## Rattus norvegicus Npy, Pro-neuropeptide Y

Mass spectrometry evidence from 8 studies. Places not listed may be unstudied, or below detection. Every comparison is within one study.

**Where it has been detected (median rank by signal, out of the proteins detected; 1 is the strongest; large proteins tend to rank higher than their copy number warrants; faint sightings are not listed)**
- prefrontal cortex [no. 16 of 64 (1 study)]
- nucleus accumbens [no. 18 of 64 (1 study)]
- amygdala [no. 28 of 76 (1 study)]
- spinal cord [no. 1000 of 3000 (3 studies, 16 to 1800)]
- hippocampus [no. 4500 of 8500 (2 studies, 3800 to 5200)]
- INS-1E cells [no. 5400 of 10000 (1 study)]

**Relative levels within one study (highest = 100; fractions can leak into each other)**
- fractions of INS-1E cells: membranes 100, whole 39, nucleus 29

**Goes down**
- hearts of young Sprague-Dawley rats, males and females pooled | doxorubicin vs saline | 1.6-fold (n=6)